## Mus musculus Stxbp2 Syntaxin-binding protein 2

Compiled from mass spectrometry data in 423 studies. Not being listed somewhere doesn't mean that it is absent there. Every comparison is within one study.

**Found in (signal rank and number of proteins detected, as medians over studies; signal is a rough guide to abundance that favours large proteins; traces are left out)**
peritoneal mast cells	no. 240 of 4700 (1 study)
blood myeloid cells	no. 420 of 6000 (1 study)
bone marrow neutrophils	no. 420 of 3700 (4 studies, 320 to 630)
N9 microglia	no. 550 of 6300 (1 study)
alveolar macrophages	no. 570 of 4000 (1 study)
Hoxb8-derived neutrophils	no. 570 of 3900 (1 study)
blood progenitor cells	no. 850 of 8300 (1 study)
preosteoclasts	no. 730 of 5600 (1 study)
monocytic MDSCs	no. 430 of 1900 (1 study)
mast cells	no. 870 of 6600 (1 study)
cortical thymic epithelial cells	no. 620 of 2900 (1 study)
iKras PDAC cells	no. 840 of 5100 (1 study)
liver-recruited macrophages	no. 800 of 4600 (1 study)
lung neutrophils	no. 750 of 4000 (2 studies, 290 to 1200)
Hoxb8-derived macrophages	no. 880 of 5100 (2 studies, 820 to 940)
peritoneal macrophages	no. 1000 of 6800 (1 study)
bone marrow-derived macrophages	no. 800 of 3600 (13 studies, middle half 710 to 980)
gastric epithelial cells	no. 890 of 4400 (1 study)
spinal cord macrophages	no. 1200 of 8400 (1 study)
bone marrow monocytes	no. 880 of 4100 (1 study)
macrophages	no. 1000 of 5500 (2 studies, 990 to 1100)
BV-2 cells	no. 1100 of 6000 (5 studies, 810 to 2300)
Ba/F3 cells	no. 970 of 4900 (3 studies, 960 to 1600)
kidney tubules	no. 1100 of 6100 (2 studies, 970 to 1200)
activated B cells	no. 1300 of 7800 (2 studies, 1200 to 1300)
splenic red pulp macrophages	no. 1100 of 6400 (1 study)
podocytes	no. 1100 of 5500 (2 studies)
bone marrow-derived dendritic cells	no. 770 of 2900 (2 studies, 720 to 820)
subcutaneous adipose tissue	no. 1400 of 8700 (1 study)
bone marrow-derived dendritic cells (Mus musculus with Murine coronavirus)	no. 750 of 2600 (1 study)
AML cells	no. 1100 of 5600 (1 study)
lung tumor	no. 1100 of 5500 (1 study)
small cell lung cancer cells	no. 1200 of 5700 (1 study)
cultured microglia	no. 1300 of 7000 (1 study)
cytotoxic T cells	no. 1300 of 6600 (5 studies, 900 to 1300)
peritoneal exudate cells	no. 1100 of 4700 (1 study)
preMegE bone marrow progenitors	no. 1000 of 4200 (1 study)
kidney medullary cells	no. 1100 of 4200 (1 study)
pancreatic epithelial cells	no. 1300 of 5400 (1 study)
bone marrow inflammatory monocytes	no. 1400 of 6700 (1 study)
blood basophils	no. 1100 of 3700 (1 study)
naive CD4+ T cells	no. 1100 of 3800 (3 studies, 1100 to 1300)
synovial fluid	no. 780 of 2000 (1 study)
leukemia stem cells	no. 1400 of 6100 (2 studies, 910 to 1900)
lung fibroblasts	no. 1500 of 7100 (1 study)
lung	no. 1400 of 5700 (19 studies, middle half 1200 to 2100)
preCFU-E bone marrow progenitors	no. 1200 of 4400 (1 study)
LM3 cells	no. 1400 of 5800 (1 study)
RAW264.7 cells	no. 1300 of 5100 (4 studies, 1200 to 1700)
MutuDC cells	no. 1500 of 6400 (1 study)
retinal progenitor cells	no. 1300 of 4700 (1 study)
cortical astrocytes	no. 1500 of 6500 (1 study)
sperm	no. 1200 of 4200 (3 studies, 760 to 1500)
activated T cells	no. 890 of 2300 (1 study)
cortical GFP-negative cells	no. 1300 of 4700 (1 study)
T cells	no. 1500 of 6100 (3 studies, 1200 to 2300)
BMA3.1A7 cells	no. 1400 of 5500 (1 study)
kidney abscess (Mus musculus with Staphylococcus aureus)	no. 880 of 2100 (1 study)
glomeruli	no. 1900 of 9700 (1 study)
mini-oocytes	no. 1500 of 6000 (1 study)
Th2 cells	no. 1700 of 7200 (2 studies, 1400 to 1900)
natural killer cells	no. 1400 of 4600 (1 study)
kidney	no. 1400 of 5100 (25 studies, middle half 1200 to 1800)
Hoxb8 progenitor cells	no. 1400 of 4800 (1 study)
spleen	no. 1600 of 6300 (12 studies, middle half 1300 to 1900)
mIMCD-3 cells	no. 1400 of 5100 (2 studies)
immortalized macrophages	no. 1200 of 3400 (2 studies, 1100 to 1300)
Th17 cells	no. 1400 of 4600 (2 studies, 910 to 1800)
CD4+ T cells	no. 1700 of 7100 (7 studies, 1300 to 2900)
spleen B cells	no. 1600 of 5900 (2 studies, 1400 to 1700)
B cells	no. 1600 of 6000 (3 studies, 1300 to 1700)
thymus	no. 1800 of 7800 (3 studies, 1400 to 3000)
osteoclasts	no. 1200 of 3400 (1 study)
IMG microglial cells	no. 1900 of 7700 (2 studies, 1800 to 2000)
J774A.1 cells	no. 1700 of 5900 (1 study)
bone marrow	no. 1100 of 2600 (5 studies, 480 to 1100)
colon epithelial cells	no. 1700 of 5800 (4 studies, 1300 to 2400)
lineage-negative bone marrow cells	no. 1400 of 4000 (1 study)
pelvis	no. 1700 of 6100 (1 study)
kidney cortex	no. 900 of 1700 (1 study)
full-grown oocytes	no. 1400 of 3800 (2 studies, 1300 to 1400)
stomach	no. 2000 of 7700 (3 studies, 1800 to 2900)
visceral adipose tissue	no. 1800 of 6300 (2 studies, 1000 to 2600)
B16 cells	no. 1700 of 5600 (1 study)
round spermatids	no. 1800 of 6100 (2 studies, 1700 to 1900)
bone marrow pro/pre-B cells	no. 1500 of 4200 (1 study)
hematopoietic progenitor cells	no. 1900 of 6600 (1 study)
activated splenocytes	no. 1600 of 5000 (1 study)
forearm bone	no. 1800 of 6400 (1 study)
MII oocytes	no. 1700 of 5200 (2 studies, 1600 to 1800)
pancreatic cancer organoids	no. 1700 of 5100 (1 study)
femur	no. 1800 of 6200 (1 study)
activated CD4+ T cells	no. 1600 of 4600 (2 studies, 1300 to 1800)
Y1 cells	no. 1400 of 3400 (1 study)
bone marrow-derived macrophages (Mus musculus with Mycobacterium avium)	no. 1100 of 2100 (1 study)
CGR8 cells	no. 1800 of 6000 (1 study)
RAW264.7 cells (Mus musculus with Streptococcus suis)	no. 1300 of 2800 (1 study)
CD8+ T cells	no. 1900 of 6500 (15 studies, middle half 1600 to 2100)
late 1-cell embryo	no. 1700 of 5200 (2 studies)
ovary	no. 2000 of 6900 (2 studies, 630 to 3300)
AML12 cells	no. 1500 of 4100 (3 studies, 1400 to 2000)
late 2-cell embryo	no. 1700 of 5200 (2 studies, 1700 to 1800)
reticulocytes	no. 1100 of 2000 (1 study)
liver endothelial cells	no. 1600 of 4100 (1 study)
abscess interface (Mus musculus with Staphylococcus aureus)	no. 1100 of 2200 (1 study)
lymph node T cells	no. 2100 of 7000 (1 study)
γδT17 cells	no. 1900 of 6100 (1 study)
pluripotent stem cells	no. 2100 of 7000 (1 study)
naive CD8+ T cells	no. 1700 of 4700 (2 studies, 1400 to 2000)
kidney glomerulus	no. 2400 of 8800 (1 study)
pancreatic cancer cells	no. 2100 of 7100 (1 study)
glomerulus	no. 1800 of 5100 (4 studies, 1400 to 2400)
urine	no. 1100 of 2000 (1 study)
Paneth cells	no. 1700 of 4600 (1 study)
Paneth cells (Mus musculus with Salmonella enterica)	no. 1700 of 4600 (1 study)
colon epithelium (Mus musculus with Citrobacter rodentium)	no. 2000 of 6300 (1 study)
microglia	no. 1900 of 5600 (10 studies, middle half 1800 to 2600)
lung adenocarcinoma cells	no. 1900 of 5500 (1 study)
MH22a cells	no. 2000 of 6300 (1 study)
submandibular gland	no. 1600 of 3900 (1 study)
T-cell blasts	no. 1600 of 4100 (1 study)
type II pneumocytes	no. 1000 of 1600 (1 study)
KPK cells	no. 1600 of 3700 (1 study)
cardiac endothelial cells	no. 1200 of 2100 (1 study)
ileum	no. 2000 of 6100 (1 study)
intestinal organoids	no. 1800 of 4600 (3 studies, 1500 to 2700)
immortalized bone marrow-derived macrophages	no. 1800 of 4400 (5 studies, 820 to 2000)
blastocyst	no. 1800 of 4400 (3 studies, 1200 to 1900)
KP-1 cells	no. 1600 of 3600 (1 study)
pancreas	no. 2200 of 7000 (3 studies, 1400 to 2700)
calvaria	no. 1800 of 4600 (1 study)
spleen T cells	no. 1600 of 3300 (1 study)
pancreatic islets	no. 2300 of 7200 (4 studies, 1900 to 2600)
B16-F10 cells	no. 2400 of 7400 (1 study)
small intestine	no. 2100 of 6000 (2 studies, 1800 to 2500)
embryo	no. 2000 of 5400 (2 studies, 1600 to 2400)
sublingual gland	no. 1700 of 3900 (1 study)
gonadal adipose tissue	no. 2200 of 6400 (1 study)
marginal zone B cells	no. 2000 of 4900 (1 study)
splenic marginal zone B cells	no. 2000 of 4900 (1 study)
intestinal epithelial cells	no. 2400 of 7300 (1 study)
distal colon	no. 2200 of 6000 (1 study)
oocytes	no. 1700 of 3600 (4 studies, 1100 to 2100)
proximal colon	no. 2200 of 5900 (1 study)
reprogrammed hepatocytes	no. 1800 of 3800 (1 study)
liver sinusoidal endothelial cells	no. 2400 of 6500 (1 study)
epididymal white adipose tissue	no. 2300 of 5500 (4 studies, 1500 to 3000)
intestine	no. 2700 of 7600 (3 studies, 1500 to 2700)
gonadal white adipocytes	no. 2700 of 7600 (1 study)
embryonic stem cells	no. 2200 of 5100 (22 studies, middle half 1800 to 2800)
testis	no. 2400 of 5900 (7 studies, 1900 to 2900)
small intestine epithelium	no. 2100 of 4200 (2 studies, 1600 to 2500)
skin fibroblasts	no. 2400 of 5400 (1 study)
cecum	no. 2100 of 4200 (1 study)
colon	no. 2200 of 4400 (8 studies, middle half 2100 to 2500)
mammary tumor cells	no. 1700 of 2800 (2 studies, 1500 to 2000)
hepatoma cells	no. 3100 of 8600 (1 study)
large intestine	no. 2800 of 7300 (1 study)
brain	no. 2900 of 7600 (5 studies, 1600 to 6400)
fetal liver HSPCs	no. 2000 of 3800 (1 study)
muscle	no. 2000 of 3500 (1 study)
MIN6 cells	no. 3100 of 8300 (1 study)
jejunum	no. 2500 of 5400 (3 studies, 1900 to 3300)
pericytes	no. 2400 of 5000 (1 study)
hippocampus	no. 2800 of 6800 (3 studies, 340 to 5000)
oocytes and preimplantation embryos	no. 1800 of 2600 (1 study)
embryonic fibroblasts	no. 2800 of 6600 (10 studies, middle half 2300 to 3900)
saliva	no. 1800 of 2700 (1 study)
spermatogonia	no. 3000 of 7300 (1 study)
retina	no. 2900 of 6700 (4 studies, 1700 to 5100)
subcutaneous white adipose tissue	no. 2700 of 6100 (3 studies, 2700 to 3500)
Hoxb8-FL cells	no. 1800 of 2600 (1 study)
cancer-associated fibroblasts	no. 2600 of 5500 (1 study)
brown adipose tissue	no. 2600 of 5300 (5 studies, 1900 to 3500)
liver	no. 2700 of 5500 (55 studies, middle half 2300 to 3100)
C2C12 cells	no. 2800 of 6100 (2 studies, 2400 to 3300)
paw skin	no. 3000 of 6900 (2 studies, 2800 to 3300)
posterior presomitic mesoderm	no. 3100 of 7400 (1 study)
hepatocytes	no. 3100 of 7100 (2 studies, 2500 to 3700)
anterior presomitic mesoderm	no. 3200 of 7500 (1 study)
MEF cells	no. 2700 of 5100 (1 study)
Hepa 1-6 cells	no. 3300 of 7800 (1 study)
spermatocytes	no. 3200 of 7000 (1 study)
somites	no. 3300 of 7500 (1 study)
NSC-34 cells	no. 3100 of 6300 (1 study)
gastruloids	no. 2700 of 5000 (1 study)
intestinal crypts	no. 2500 of 4100 (1 study)
frontal cortex	no. 2600 of 4200 (1 study)
induced regulatory T cells	no. 2400 of 3800 (1 study)
nucleus pulposus	no. 2600 of 4300 (1 study)
brain endothelial cells	no. 2800 of 4900 (4 studies, 2100 to 3200)
alveolar type 2 cells	no. 2400 of 3700 (1 study)
colon (Mus musculus with Citrobacter rodentium)	no. 2800 of 4700 (1 study)
fibroblasts	no. 3700 of 7900 (1 study)
bEnd.3 cells	no. 3100 of 5300 (2 studies, 2600 to 3500)
embryo head	no. 3700 of 7400 (1 study)
cortex	no. 3600 of 6700 (1 study)
head	no. 3400 of 5800 (1 study)
right atrium	no. 3300 of 5500 (2 studies, 3000 to 3600)
forebrain	no. 3900 of 7600 (1 study)
sciatic nerve	no. 3800 of 7000 (3 studies, 2500 to 3900)
Neuro-2a cells	no. 4000 of 7200 (2 studies, 3400 to 4600)
dorsal root ganglion	no. 4700 of 8800 (2 studies, 4400 to 5000)
tenocytes	no. 4000 of 6200 (1 study)
heart	no. 4000 of 5900 (3 studies, 2300 to 4000)
adipose tissue	no. 4200 of 6500 (1 study)
spinal cord	no. 4400 of 6900 (1 study)
neural retina	no. 4200 of 6200 (2 studies, 3600 to 4800)
muscle stem cells	no. 4600 of 6900 (1 study)
mammary xenograft tumor (Homo sapiens with Mus musculus)	no. 5100 of 8300 (1 study)

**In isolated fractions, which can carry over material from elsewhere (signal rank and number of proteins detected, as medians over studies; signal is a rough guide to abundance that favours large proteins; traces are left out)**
T-cell blasts, exosomes	no. 58 of 3100 (1 study)
striatum, synaptosomes	no. 120 of 7800 (1 study)
bone marrow-derived macrophages, phagosomes	no. 300 of 2100 (1 study)
blood plasma, extracellular vesicles	no. 180 of 670 (1 study)
kidney, integral membranes	no. 290 of 1700 (1 study)
bone marrow neutrophils, neutrophil extracellular traps	no. 520 of 4600 (1 study)
splenic dendritic cells, plasma membrane	no. 300 of 1400 (1 study)
T-cell blasts, T-cell immunological synaptosomes	no. 480 of 3300 (1 study)
TKE2 cells, extracellular vesicles	no. 290 of 1200 (1 study)
MH-S cells, extracellular vesicles	no. 560 of 4300 (1 study)
lung, extracellular vesicles	no. 500 of 2600 (1 study)
lung, integral membranes	no. 460 of 2200 (1 study)
bone marrow, membranes	no. 920 of 8500 (1 study)
cytotoxic T cells, extracellular vesicles	no. 400 of 1500 (1 study)
bone marrow neutrophils, neutrophil extracellular traps (Mus musculus with SFTS virus)	no. 690 of 4200 (1 study)
bone marrow, cytoplasm	no. 1000 of 7300 (1 study)
lung, nuclear extract	no. 1200 of 7400 (1 study)
stem cells, chromatin	no. 1200 of 4300 (1 study)

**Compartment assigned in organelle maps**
plasma membrane	E14TG2a cells
cytoplasm	liver

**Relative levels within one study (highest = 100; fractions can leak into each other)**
right atrium 100, left atrium 31, right ventricle 15, left ventricle 12
podocytes 100, mesangial cells 9, glomerular endothelial cells 7
lung 100, spleen 31, kidney 30, thymus 24
BV-2 cells 100, cultured microglia 79, microglia 25
kidney 100, brain 46, liver 44
lung 100, bone marrow 92, kidney 90, spleen 82, down to brain 9
paw skin 100, sciatic nerve 58, dorsal root ganglion 52, dorsal spinal cord 30
fractions of neural stem cells: nucleus 100, cytosol 39, whole 33
fractions of 4T1 cells: small extracellular vesicles 100, large extracellular vesicles 78, 2800 g pellet 56, motile vesicles 39, down to blebbisomes 39

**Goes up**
secreted proteins in concentrated culture supernatant of mouse 9091 pancreatic cancer cells; trametinib plus nintedanib (3 days) vs untreated: 1.9× (n=3)
corpus callosum of mice; lysolecithin lesion at 7 dpi vs no injection: 2.4× (n=4)
corpus callosum of mice; lysolecithin lesion at 14 dpi vs no injection: 2.4× (n=5)
mouse embryonic fibroblasts and early iPSC colonies during reprogramming with Yamanaka factors; day 3 vs day 0 of reprogramming, wild-type: 2× (n=3)
immortalized mouse embryonic fibroblasts; Clpp knockout plus Lonp1 knockdown vs control: 2× (n=3)
neutrophils differentiated from mouse Hoxb8 cells for 4 days vs mouse Hoxb8 cell-derived progenitors, before differentiation; day 4 neutrophils vs day 0 progenitors, control cells: 3.3× (n=3)
livers of 5-week-old HyD-LIR flox/flox mice; hepatocyte-specific HyD-LIR-Venus expression (Alb-Cre) vs HyD-LIR flox/flox control without Cre: 1.7×
SILAC heavy-labelled mouse MIN6 insulinoma cells; lean-mouse adipocyte EVs (ultracentrifugation) vs vehicle: 1.6× (n=4)
SILAC heavy-labelled mouse MIN6 insulinoma cells; obese-mouse adipocyte EVs (ultracentrifugation) vs vehicle: 1.7× (n=4)
purified monocytic myeloid-derived suppressor cells differentiated ex vivo from bone marrow of C57BL/6 mice vs ex vivo differentiated bone marrow-derived myeloid cells of C57BL/6 mice cultured in B16F0-MCSF conditioned medium; monocytic MDSC vs TAM: 2.3× (n=3)
neural stem cells differentiated in culture from mouse E14 embryonic stem cells; Mettl9 knockout vs wild type: 2.2× (n=3)
phagosomes isolated from RAW264.7 mouse macrophages; IFN-γ activation vs resting: 2× (n=3)
right ventricle of mice; Pkp2 conditional knockout vs control: 1.3× (n=5)
sorted male germ cells from mouse testis; early diplotene vs late pachytene spermatocytes: 1.5× (n=3)

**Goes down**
brown adipose tissue of mice; 12 weeks high-fat diet vs chow diet, in wild type: 3.6× (n=4)
brown adipose tissue of adult male C57BL/6J mice; diet-induced obesity (high-fat diet) vs normal chow control: 2.2× (n=6)
mouse C3H10T1/2 cells; Acly shRNA knockdown vs control: 1.9× (n=3)
cultured mouse cells with mutant ZNG1 vs cultured mouse cells with wild-type ZNG1; ZNG1 mutant vs wild type, both with Beng50: 1.6× (n=4)
mouse embryonic fibroblasts and early iPSC colonies during reprogramming with Yamanaka factors; CYLD-deficient vs wild-type, day 3 of reprogramming: 1.6× (n=3)
mouse embryonic fibroblasts and early iPSC colonies during reprogramming with Yamanaka factors; CYLD-deficient vs wild-type, day 4 of reprogramming: 2.1× (n=3)
mouse E14Tg2a embryonic stem cells; serum/LIF steady state vs 2iL ground state: 2.3× (n=3)
frontal cortex of wild-type mice; 18 months vs 10 weeks of age: 3.2× (n=4)
mouse embryonic stem cell-derived gastruloids; 120 h vs 0 h: 1.6× (n=3)
RNA-crosslinked protein interface fraction (OOPS) of mouse iKras pancreatic ductal adenocarcinoma cells; Kras G12D induction (doxycycline 24 h) vs uninduced: 1.7× (n=6)
inguinal white adipose tissue of adult male C57BL/6J mice; high-fat diet-induced obesity vs chow-fed control: 2.4× (n=5)
kidney of adult mice; unilateral ureteral obstruction vs sham operation: 2.6× (n=5)
testes of adult mice; Mov10l1 conditional knockout vs littermate control: 1.6× (n=5)
testis of six-week-old male C57 mice; NHWD870 (4 mg/kg, 3 weeks) vs untreated: 1.3× (n=3)

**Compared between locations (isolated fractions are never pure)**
extracellular vesicles from mouse 4T1 breast cancer cells; MoVes vs small EVs: 2.1× lower (n=3)
extracellular vesicles from mouse 4T1 breast cancer cells; MoVes vs large EVs: 2.2× lower (n=3)
Mus musculus; dorsal spinal cord vs dorsal root ganglia: 1.7× lower (n=6)
Mus musculus; kidney vs brain: 2.2× higher (n=2)
Mus musculus nuclear extract; kidney vs liver, ZT4: 1.5× higher (n=3)
Mus musculus nuclear extract; kidney vs liver, ZT10: 2.2× higher (n=3)
Mus musculus; abscess vs cortex, 4 days post infection: 4.8× higher (n=3)
Mus musculus; liver vs brain: 2.1× lower (n=2)
Mus musculus; lung vs kidney: 2.8× higher (n=3)
Mus musculus nuclear extract; lung vs liver, ZT7: 3.2× higher (n=3)
Mus musculus nuclear extract; lung vs liver, ZT10: 3.3× higher (n=3)
mouse neural stem cells; nucleus vs whole cell input: 2.9× higher (n=4)
mouse neural stem cells; nucleus vs cytosol: 2.4× higher (n=4)
Mus musculus; sorted mast cells vs total peritoneal exudate cells: 5.1× higher (n=6)
Mus musculus; podocytes vs endothelial cells: 11× higher (n=5)
heart tissue of mice; right atrium vs right ventricle: 6.7× higher (n=3)
Mus musculus T-cell blasts; TIS vs parental cell lysate: 9.8× higher (n=3)
Mus musculus T-cell blasts; exosomes vs parental cell lysate: 160× higher (n=3)
Mus musculus T-cell blasts; TIS vs parental cell lysate: 160× higher (n=3)
Mus musculus T-cell blasts; exosomes vs parental cell lysate: 12× higher (n=3)